**yajO 1-deoxyxylulose-5-phosphate synthase YajO, Escherichia coli**

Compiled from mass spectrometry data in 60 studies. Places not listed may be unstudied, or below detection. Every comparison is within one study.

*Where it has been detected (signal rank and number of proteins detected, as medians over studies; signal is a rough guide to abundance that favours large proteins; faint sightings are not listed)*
- cultured cells (Escherichia coli with Escherichia phage hildybeyeler): #390 of 2400 (1 study)
- biofilm: #450 of 2100 (2 studies, 410 to 500)
- adhered cells: #370 of 1000 (1 study)
- cultured cells: #660 of 1900 (50 studies, middle half 440 to 920)
- cultured cells (Escherichia coli with Piromyces finnis): #700 of 1600 (1 study)
- cultured cells (Escherichia coli with Eggerthella lenta): #780 of 1300 (1 study)
- cultured cells (Escherichia coli with Escherichia virus T7): #1200 of 2700 (1 study)

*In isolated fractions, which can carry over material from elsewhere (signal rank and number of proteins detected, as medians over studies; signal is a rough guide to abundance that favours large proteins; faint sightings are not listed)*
- cultured cells, membranes: #250 of 1300 (1 study)
- cultured cells, insoluble fraction: #330 of 1300 (2 studies, 95 to 560)
- cultured cells, membrane vesicles, gradient fraction 11: #410 of 1900 (1 study)
- cultured cells, protein aggregates: #510 of 2400 (1 study)
- cultured cells, soluble fraction: #570 of 2100 (1 study)

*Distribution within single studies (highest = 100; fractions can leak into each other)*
- fractions of cultured cells: Tris-soluble fraction 100

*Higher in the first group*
- nanopillar surface NW-850-5 vs smooth titanium control surface, in Escherichia coli K12 cells recovered from titanium discs after 24 h: 1.6x (n=3)
- fur deletion vs wild type, anaerobic growth, in uropathogenic Escherichia coli CFT073 cells grown in MOPS glucose minimal medium: 1.9x (n=3)
- carbon starvation (4 h in M9 salts without carbon) vs exponential growth in LB, in Escherichia coli K-12 cultures grown in LB: 2.4x (n=2)
- early stationary phase vs exponential phase, in Escherichia coli K-12 DH5α cells grown in M9LB medium: 1.8x (n=3)
- early stationary phase vs exponential phase, in OOPS interphase (protein-RNA adducts) from UV-cross-linked Escherichia coli K-12 DH5α cells grown in M9LB medium: 1.9x (n=3)
- Resc4 expression vs natural metC expression, in soluble fraction of E. coli delta metC cells grown in minimal medium to stationary phase: 2.1x (n=3)

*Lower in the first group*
- TMN vs water control, in biofilms of Escherichia coli strain Ec223: 1.9x (n=4)
- periplasmic hGH production (DsbA signal peptide) vs empty vector, in Escherichia coli W3110 Δrha cells carrying a rhamnose-inducible expression vector, grown in LB: 1.9x (n=3)
- periplasmic hGH production (Hbp signal peptide) vs empty vector, in Escherichia coli W3110 Δrha cells carrying a rhamnose-inducible expression vector, grown in LB: 2.6x (n=3)
- periplasmic hGH production (PhoA signal peptide) vs empty vector, in Escherichia coli W3110 Δrha cells carrying a rhamnose-inducible expression vector, grown in LB: 1.9x (n=3)
- 90 min outgrowth vs stationary phase (0 min), in Escherichia coli K-12 cells growing in LB: 3.4x (n=2)
- exponential phase vs lag phase, in Escherichia coli K-12 DH5α cells grown in M9LB medium: 1.3x (n=3)
- hfq deletion vs wild type, in Escherichia coli K-12 MG1655 cells grown in Gutnick minimal medium and nitrogen-starved for 24 h: 3.1x (n=3)
- nitroxoline-resistant mutant M10 vs wild type, in Escherichia coli ATCC 25922 grown to early stationary phase in Mueller-Hinton broth: 3.4x (n=4)
- tusA deletion vs wild type, in Escherichia coli BW25113 cells grown anaerobically in LB with nitrate: 1.8x (n=3)
- corramycin (0.125x MIC) vs DMSO, in Escherichia coli ATCC 25922 cells grown in LB to early stationary phase: 2.1x (n=4)
- evolved K4Me2 vs K4e parental strain, during mevalonate production, in engineered formatotrophic Escherichia coli K4 strains carrying the mevalonate pathway plasmid: 1.9x (n=4)
- evolved K4Me1 vs K4e parental strain, in engineered formatotrophic Escherichia coli K4 strains: 1.6x (n=3)
- evolved K4Me2 vs K4e parental strain, in engineered formatotrophic Escherichia coli K4 strains: 2.2x (n=3)
- glucose plus casamino acids vs glucose only, wild type, in Escherichia coli BW25113 cells grown in M9 minimal medium: 2.1x (n=3)
- glucose plus casamino acids vs glucose only, argR deletion, in Escherichia coli BW25113 cells grown in M9 minimal medium: 1.7x (n=3)
- glucose plus casamino acids vs glucose only, strain LY177, in Escherichia coli cells grown in M9 minimal medium: 2.7x (n=3)
- 0.05 mM IPTG vs no IPTG, phaB plasmid, in engineered E. coli strain MX203 cultures: 1.5x (n=3)

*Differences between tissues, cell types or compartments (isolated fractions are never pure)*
- Tris/Triton X-100-soluble fraction vs Tris-soluble fraction, in Escherichia coli K-12 MG1655 cells grown in LB to early stationary phase: quantified only in Tris-soluble (n=3)